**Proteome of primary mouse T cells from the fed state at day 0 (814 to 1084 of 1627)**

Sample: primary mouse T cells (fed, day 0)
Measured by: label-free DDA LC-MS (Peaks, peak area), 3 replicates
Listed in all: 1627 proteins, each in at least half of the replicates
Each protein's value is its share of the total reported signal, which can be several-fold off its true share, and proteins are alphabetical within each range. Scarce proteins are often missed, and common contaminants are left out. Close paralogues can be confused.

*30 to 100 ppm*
Aak1 (AP2-associated protein kinase 1) [Q3UHJ0]
Abce1 (ATP-binding cassette sub-family E member 1) [P61222]
Ablim1 (Actin-binding LIM protein 1) [Q8K4G5]
Abracl (Costars family protein ABRACL) [Q4KML4]
Acaa1b (3-ketoacyl-CoA thiolase B, peroxisomal) [Q8VCH0]
Acadm (Medium-chain specific acyl-CoA dehydrogenase, mitochondrial) [P45952]
Acads (Short-chain specific acyl-CoA dehydrogenase, mitochondrial) [Q07417]
Acly (ATP-citrate synthase) [Q91V92]
Acot13 (Acyl-coenzyme A thioesterase 13) [Q9CQR4]
Acp1 (Low molecular weight phosphotyrosine protein phosphatase) [Q9D358]
Acsf2 (Medium-chain acyl-CoA ligase ACSF2, mitochondrial) [Q8VCW8]
Actr1a (Alpha-centractin) [P61164]
Adprs (ADP-ribosylhydrolase ARH3) [Q8CG72]
Aifm1 (Apoptosis-inducing factor 1, mitochondrial) [Q9Z0X1]
Anxa4 (Annexin A4) [P97429]
Ap1m1 (AP-1 complex subunit mu-1) [P35585]
Ap2b1 (AP-2 complex subunit beta) [Q9DBG3]
Ap3b1 (AP-3 complex subunit beta-1) [Q9Z1T1]
Apbb1ip (Amyloid beta A4 precursor protein-binding family B member 1-interacting protein) [Q8R5A3]
Apmap (Adipocyte plasma membrane-associated protein) [Q9D7N9]
Arf4 (ADP-ribosylation factor 4) [P61750]
Armc10 (Armadillo repeat-containing protein 10) [Q9D0L7]
Ass1 (Argininosuccinate synthase) [P16460]
Atp4a (Potassium-transporting ATPase alpha chain 1) [Q64436]
Atp6v1g1 (V-type proton ATPase subunit G 1) [Q9CR51]
B4galnt1 (Beta-1,4 N-acetylgalactosaminyltransferase 1) [Q09200]
Bclaf1 (Bcl-2-associated transcription factor 1) [Q8K019]
Bin1 (Myc box-dependent-interacting protein 1) [O08539]
Bzw1 (eIF5-mimic protein 2) [Q9CQC6]
Cad (Multifunctional protein CAD) [B2RQC6]
Caprin1 (Caprin-1) [Q60865]
Cbfb (Core-binding factor subunit beta) [Q08024]
Ccar2 (Cell cycle and apoptosis regulator protein 2) [Q8VDP4]
Cd247 (T-cell surface glycoprotein CD3 zeta chain) [P24161]
Cd47 (Leukocyte surface antigen CD47) [Q61735]
Cd5 (T-cell surface glycoprotein CD5) [P13379]
Cd8a (T-cell surface glycoprotein CD8 alpha chain) [P01731]
Cdc37 (Hsp90 co-chaperone Cdc37) [Q61081]
Cdkn2aip (CDKN2A-interacting protein) [Q8BI72]
Cdv3 (Protein CDV3) [Q4VAA2]
Chchd3 (MICOS complex subunit Mic19) [Q9CRB9]
Chtop (Chromatin target of PRMT1 protein) [Q9CY57]
Cisd2 (CDGSH iron-sulfur domain-containing protein 2) [Q9CQB5]
Cmas (N-acylneuraminate cytidylyltransferase) [Q99KK2]
Cnp (2',3'-cyclic-nucleotide 3'-phosphodiesterase) [P16330]
Copg1 (Coatomer subunit gamma-1) [Q9QZE5]
Cops3 (COP9 signalosome complex subunit 3) [O88543]
Cops4 (COP9 signalosome complex subunit 4) [O88544]
Cpsf6 (Cleavage and polyadenylation specificity factor subunit 6) [Q6NVF9]
Creb1 (Cyclic AMP-responsive element-binding protein 1) [Q01147]
Crkl (Crk-like protein) [P47941]
Cryl1 (Lambda-crystallin homolog) [Q99KP3]
Cstf3 (Cleavage stimulation factor subunit 3) [Q99LI7]
Ctbp1 (C-terminal-binding protein 1) [O88712]
Ctnnbl1 (Beta-catenin-like protein 1) [Q9CWL8]
Ctsc (Dipeptidyl peptidase 1) [P97821]
Cwc15 (Spliceosome-associated protein CWC15 homolog) [Q9JHS9]
Cyb5a (Cytochrome b5) [P56395]
Cyb5b (Cytochrome b5 type B) [Q9CQX2]
Cyfip1 (Cytoplasmic FMR1-interacting protein 1) [Q7TMB8]
Cyfip2 (Cytoplasmic FMR1-interacting protein 2) [Q5SQX6]
Dctn2 (Dynactin subunit 2) [Q99KJ8]
Ddx3y (ATP-dependent RNA helicase DDX3Y) [Q62095]
Ddx46 (Probable ATP-dependent RNA helicase DDX46) [Q569Z5]
Ddx47 (Probable ATP-dependent RNA helicase DDX47) [Q9CWX9]
Ddx50 (ATP-dependent RNA helicase DDX50) [Q99MJ9]
Dffa (DNA fragmentation factor subunit alpha) [O54786]
Dlst (Dihydrolipoyllysine-residue succinyltransferase component of 2-oxoglutarate dehydrogenase complex, mitochondrial) [Q9D2G2]
Dnaja2 (DnaJ homolog subfamily A member 2) [Q9QYJ0]
Dnajb1 (DnaJ homolog subfamily B member 1) [Q9QYJ3]
Dnmt1 (DNA (cytosine-5)-methyltransferase 1) [P13864]
Dock11 (Dedicator of cytokinesis protein 11) [A2AF47]
Dock8 (Dedicator of cytokinesis protein 8) [Q8C147]
Dpp4 (Dipeptidyl peptidase 4) [P28843]
Dpysl3 (Dihydropyrimidinase-related protein 3) [Q62188]
Ebp (3-beta-hydroxysteroid-Delta(8),Delta(7)-isomerase) [P70245]
Echs1 (Enoyl-CoA hydratase, mitochondrial) [Q8BH95]
Eif1a (Eukaryotic translation initiation factor 1A) [Q60872]
Eif3f (Eukaryotic translation initiation factor 3 subunit F) [Q9DCH4]
Eif3g (Eukaryotic translation initiation factor 3 subunit G) [Q9Z1D1]
Eif3i (Eukaryotic translation initiation factor 3 subunit I) [Q9QZD9]
Eif4e (Eukaryotic translation initiation factor 4E) [P63073]
Eif4g1 (Eukaryotic translation initiation factor 4 gamma 1) [Q6NZJ6]
Emd (Emerin) [O08579]
Epsti1 (Epithelial-stromal interaction protein 1) [Q8VDI1]
Erp29 (Endoplasmic reticulum resident protein 29) [P57759]
Esyt2 (Extended synaptotagmin-2) [Q3TZZ7]
Etf1 (Eukaryotic peptide chain release factor subunit 1) [Q8BWY3]
Etfdh (Electron transfer flavoprotein-ubiquinone oxidoreductase, mitochondrial) [Q921G7]
Exosc2 (Exosome complex component RRP4) [Q8VBV3]
Exosc7 (Exosome complex exonuclease RRP42) [Q9D0M0]
Exosc8 (Exosome complex component RRP43) [Q9D753]
Faf2 (FAS-associated factor 2) [Q3TDN2]
Fam98b (Protein FAM98B) [Q80VD1]
Fen1 (Flap endonuclease 1) [P39749]
Fip1l1 (Pre-mRNA 3'-end-processing factor FIP1) [Q9D824]
Fkbp4 (Peptidyl-prolyl cis-trans isomerase FKBP4) [P30416]
Fkbp5 (Peptidyl-prolyl cis-trans isomerase FKBP5) [Q64378]
Fnbp1 (Formin-binding protein 1) [Q80TY0]
Frg1 (Protein FRG1) [P97376]
Fth1 (Ferritin heavy chain) [P09528]
Galk1 (Galactokinase) [Q9R0N0]
Gbe1 (1,4-alpha-glucan-branching enzyme) [Q9D6Y9]
Gbp2 (Guanylate-binding protein 2) [Q9Z0E6]
Glo1 (Lactoylglutathione lyase) [Q9CPU0]
Glod4 (Glyoxalase domain-containing protein 4) [Q9CPV4]
Gls (Glutaminase kidney isoform, mitochondrial) [D3Z7P3]
Gnb2 (Guanine nucleotide-binding protein G(I)/G(S)/G(T) subunit beta-2) [P62880]
Gtf2i (General transcription factor II-I) [Q9ESZ8]
Gtpbp4 (GTP-binding protein 4) [Q99ME9]
Gyg1 (Glycogenin-1) [Q9R062]
H2-K1 (H-2 class I histocompatibility antigen, K-B alpha chain) [P01901]
Hars2 (Histidine--tRNA ligase, mitochondrial) [Q99KK9]
Hnrnpdl (Heterogeneous nuclear ribonucleoprotein D-like) [Q9Z130]
Hpca (Neuron-specific calcium-binding protein hippocalcin) [P84075]
Hprt1 (Hypoxanthine-guanine phosphoribosyltransferase) [P00493]
Hsd17b4 (Peroxisomal multifunctional enzyme type 2) [P51660]
Hsdl1 (Inactive hydroxysteroid dehydrogenase-like protein 1) [Q8BTX9]
Hyou1 (Hypoxia up-regulated protein 1) [Q9JKR6]
Ikzf3 (Zinc finger protein Aiolos) [O08900]
Inpp5d (Phosphatidylinositol 3,4,5-trisphosphate 5-phosphatase 1) [Q9ES52]
Itgal (Integrin alpha-L) [P24063]
Kcnab2 (Voltage-gated potassium channel subunit beta-2) [P62482]
Lap3 (Cytosol aminopeptidase) [Q9CPY7]
Lnpep (Leucyl-cystinyl aminopeptidase) [Q8C129]
Lpxn (Leupaxin) [Q99N69]
Lrpprc (Leucine-rich PPR motif-containing protein, mitochondrial) [Q6PB66]
Lrrc47 (Leucine-rich repeat-containing protein 47) [Q505F5]
Lrrc59 (Leucine-rich repeat-containing protein 59) [Q922Q8]
Lrrfip1 (Leucine-rich repeat flightless-interacting protein 1) [Q3UZ39]
Lsm5 (U6 snRNA-associated Sm-like protein LSm5) [P62322]
Lsm6 (U6 snRNA-associated Sm-like protein LSm6) [P62313]
Luc7l2 (Putative RNA-binding protein Luc7-like 2) [Q7TNC4]
Luc7l3 (Luc7-like protein 3) [Q5SUF2]
Mapk3 (Mitogen-activated protein kinase 3) [Q63844]
Mat2a (S-adenosylmethionine synthase isoform type-2) [Q3THS6]
Mat2b (Methionine adenosyltransferase 2 subunit beta) [Q99LB6]
Mcm4 (DNA replication licensing factor MCM4) [P49717]
Mlec (Malectin) [Q6ZQI3]
Mob4 (MOB-like protein phocein) [Q6PEB6]
Mogs (Mannosyl-oligosaccharide glucosidase) [Q80UM7]
Mrpl12 (Large ribosomal subunit protein bL12m) [Q9DB15]
Myg1 (MYG1 exonuclease) [Q9JK81]
Nap1l1 (Nucleosome assembly protein 1-like 1) [P28656]
Napa (Alpha-soluble NSF attachment protein) [Q9DB05]
Nasp (Nuclear autoantigenic sperm protein) [Q99MD9]
Ncbp1 (Nuclear cap-binding protein subunit 1) [Q3UYV9]
Ndufb11 (NADH dehydrogenase [ubiquinone] 1 beta subcomplex subunit 11, mitochondrial) [O09111]
Ndufs2 (NADH dehydrogenase [ubiquinone] iron-sulfur protein 2, mitochondrial) [Q91WD5]
Ndufs3 (NADH dehydrogenase [ubiquinone] iron-sulfur protein 3, mitochondrial) [Q9DCT2]
Ndufv1 (NADH dehydrogenase [ubiquinone] flavoprotein 1, mitochondrial) [Q91YT0]
Ndufv2 (NADH dehydrogenase [ubiquinone] flavoprotein 2, mitochondrial) [Q9D6J6]
Nle1 (Notchless protein homolog 1) [Q8VEJ4]
Nmi (N-myc-interactor) [O35309]
Nolc1 (Nucleolar and coiled-body phosphoprotein 1) [E9Q5C9]
Npc2 (NPC intracellular cholesterol transporter 2) [Q9Z0J0]
Npepl1 (Probable aminopeptidase NPEPL1) [Q6NSR8]
Nsf (Vesicle-fusing ATPase) [P46460]
Nsun2 (RNA cytosine C(5)-methyltransferase NSUN2) [Q1HFZ0]
Nt5c (5'(3')-deoxyribonucleotidase, cytosolic type) [Q9JM14]
Nudc (Nuclear migration protein nudC) [O35685]
Nup35 (Nucleoporin NUP35) [Q8R4R6]
Nup54 (Nuclear pore complex protein Nup54) [Q8BTS4]
Nup62 (Nuclear pore glycoprotein p62) [Q63850]
Ostf1 (Osteoclast-stimulating factor 1) [Q62422]
Pafah1b3 (Platelet-activating factor acetylhydrolase IB subunit alpha1) [Q61205]
Pak1 (Serine/threonine-protein kinase PAK 1) [O88643]
Pak3 (Serine/threonine-protein kinase PAK 3) [Q61036]
Pcnp (PEST proteolytic signal-containing nuclear protein) [Q6P8I4]
Pdcd10 (Programmed cell death protein 10) [Q8VE70]
Pdcd5 (Programmed cell death protein 5) [P56812]
Pdcd6 (Programmed cell death protein 6) [P12815]
Pdlim2 (PDZ and LIM domain protein 2) [Q8R1G6]
Pds5a (Sister chromatid cohesion protein PDS5 homolog A) [Q6A026]
Pds5b (Sister chromatid cohesion protein PDS5 homolog B) [Q4VA53]
Pelp1 (Proline-, glutamic acid- and leucine-rich protein 1) [Q9DBD5]
Pfdn2 (Prefoldin subunit 2) [O70591]
Pgls (6-phosphogluconolactonase) [Q9CQ60]
Pgm1 (Phosphoglucomutase-1) [Q9D0F9]
Pip4k2a (Phosphatidylinositol 5-phosphate 4-kinase type-2 alpha) [O70172]
Pitpna (Phosphatidylinositol transfer protein alpha isoform) [P53810]
Pld3 (5'-3' exonuclease PLD3) [O35405]
Ppp1cc (Serine/threonine-protein phosphatase PP1-gamma catalytic subunit) [P63087]
Ppp1r14b (Protein phosphatase 1 regulatory subunit 14B) [Q62084]
Ppp6r1 (Serine/threonine-protein phosphatase 6 regulatory subunit 1) [Q7TSI3]
Prkaca (cAMP-dependent protein kinase catalytic subunit alpha) [P05132]
Prkacb (cAMP-dependent protein kinase catalytic subunit beta) [P68181]
Prkcb (Protein kinase C beta type) [P68404]
Prpf31 (U4/U6 small nuclear ribonucleoprotein Prp31) [Q8CCF0]
Prpf40a (Pre-mRNA-processing factor 40 homolog A) [Q9R1C7]
Prpf6 (Pre-mRNA-processing factor 6) [Q91YR7]
Psmb6 (Proteasome subunit beta type-6) [Q60692]
Psmb7 (Proteasome subunit beta type-7) [P70195]
Psmc4 (26S proteasome regulatory subunit 6B) [P54775]
Psmc5 (26S proteasome regulatory subunit 8) [P62196]
Psmc6 (26S proteasome regulatory subunit 10B) [P62334]
Psmd12 (26S proteasome non-ATPase regulatory subunit 12) [Q9D8W5]
Psmd4 (26S proteasome non-ATPase regulatory subunit 4) [O35226]
Psmd8 (26S proteasome non-ATPase regulatory subunit 8) [Q9CX56]
Psme3 (Proteasome activator complex subunit 3) [P61290]
Ptpn18 (Tyrosine-protein phosphatase non-receptor type 18) [Q61152]
Pura (Transcriptional activator protein Pur-alpha) [P42669]
Purb (Transcriptional regulator protein Pur-beta) [O35295]
Pym1 (Partner of Y14 and mago) [Q8CHP5]
Qdpr (Dihydropteridine reductase) [Q8BVI4]
Rab14 (Ras-related protein Rab-14) [Q91V41]
Rab2a (Ras-related protein Rab-2A) [P53994]
Rac1 (Ras-related C3 botulinum toxin substrate 1) [P63001]
Ranbp3 (Ran-binding protein 3) [Q9CT10]
Rbbp7 (Histone-binding protein RBBP7) [Q60973]
Rbm17 (Splicing factor 45) [Q8JZX4]
Rbm22 (Pre-mRNA-splicing factor RBM22) [Q8BHS3]
Rbm25 (RNA-binding protein 25) [B2RY56]
Rcsd1 (CapZ-interacting protein) [Q3UZA1]
Rdx (Radixin) [P26043]
Rela (Transcription factor p65) [Q04207]
Rnf213 (E3 ubiquitin-protein ligase RNF213) [E9Q555]
Rpa2 (Replication protein A 32 kDa subunit) [Q62193]
Rps6ka3 (Ribosomal protein S6 kinase alpha-3) [P18654]
Rras2 (Ras-related protein R-Ras2) [P62071]
Sacm1l (Phosphatidylinositol-3-phosphatase SAC1) [Q9EP69]
Sart1 (U4/U6.U5 tri-snRNP-associated protein 1) [Q9Z315]
Satb1 (DNA-binding protein SATB1) [Q60611]
Sec11a (Signal peptidase complex catalytic subunit SEC11A) [Q9R0P6]
Sec22b (Vesicle-trafficking protein SEC22b) [O08547]
Sec23b (Protein transport protein Sec23B) [Q9D662]
Sec31a (Protein transport protein Sec31A) [Q3UPL0]
Sec61a1 (Protein transport protein Sec61 subunit alpha isoform 1) [P61620]
Sec61g (Protein transport protein Sec61 subunit gamma) [P60060]
Sf3a3 (Splicing factor 3A subunit 3) [Q9D554]
Sgpl1 (Sphingosine-1-phosphate lyase 1) [Q8R0X7]
Smarca1 (SWI/SNF-related matrix-associated actin-dependent regulator of chromatin subfamily A member 1) [Q6PGB8]
Smarcb1 (SWI/SNF-related matrix-associated actin-dependent regulator of chromatin subfamily B member 1) [Q9Z0H3]
Smarcc2 (SWI/SNF complex subunit SMARCC2) [Q6PDG5]
Smarce1 (SWI/SNF-related matrix-associated actin-dependent regulator of chromatin subfamily E member 1) [O54941]
Snrpb2 (U2 small nuclear ribonucleoprotein B'') [Q9CQI7]
Snx12 (Sorting nexin-12) [O70493]
Son (Protein SON) [Q9QX47]
Spcs3 (Signal peptidase complex subunit 3) [Q6ZWQ7]
Srsf4 (Serine/arginine-rich splicing factor 4) [Q8VE97]
Srsf5 (Serine/arginine-rich splicing factor 5) [O35326]
Ssr4 (Translocon-associated protein subunit delta) [Q62186]
Stat3 (Signal transducer and activator of transcription 3) [P42227]
Stat5a (Signal transducer and activator of transcription 5A) [P42230]
Stat5b (Signal transducer and activator of transcription 5B) [P42232]
Sting1 (Stimulator of interferon genes protein) [Q3TBT3]
Stk24 (Serine/threonine-protein kinase 24) [Q99KH8]
Stk26 (Serine/threonine-protein kinase 26) [Q99JT2]
Suclg1 (Succinate--CoA ligase [ADP/GDP-forming] subunit alpha, mitochondrial) [Q9WUM5]
Tap1 (Antigen peptide transporter 1) [P21958]
Tfam (Transcription factor A, mitochondrial) [P40630]
Tmem43 (Transmembrane protein 43) [Q9DBS1]
Txn2 (Thioredoxin, mitochondrial) [P97493]
Txndc17 (Thioredoxin domain-containing protein 17) [Q9CQM5]
Txnrd1 (Thioredoxin reductase 1, cytoplasmic) [Q9JMH6]
Ubap2l (Ubiquitin-associated protein 2-like) [Q80X50]
Ube2k (Ubiquitin-conjugating enzyme E2 K) [P61087]
Ube2l3 (Ubiquitin-conjugating enzyme E2 L3) [P68037]
Ubqln1 (Ubiquilin-1) [Q8R317]
Umps (Uridine 5'-monophosphate synthase) [P13439]
Usp14 (Ubiquitin carboxyl-terminal hydrolase 14) [Q9JMA1]
Vav1 (Proto-oncogene vav) [P27870]
Vps29 (Vacuolar protein sorting-associated protein 29) [Q9QZ88]
Vrk1 (Serine/threonine-protein kinase VRK1) [Q80X41]
Vrk3 (Serine/threonine-protein kinase VRK3) [Q8K3G5]
Vta1 (Vacuolar protein sorting-associated protein VTA1 homolog) [Q9CR26]
Wdr5 (WD repeat-containing protein 5) [P61965]
YJ005_MOUSE (Uncharacterized protein FLJ45252 homolog) [Q6PIU9]
Ywhag (14-3-3 protein gamma) [P61982]
Zc3hav1 (Zinc finger CCCH-type antiviral protein 1) [Q3UPF5]
Znf593 (Zinc finger protein 593) [Q9DB42]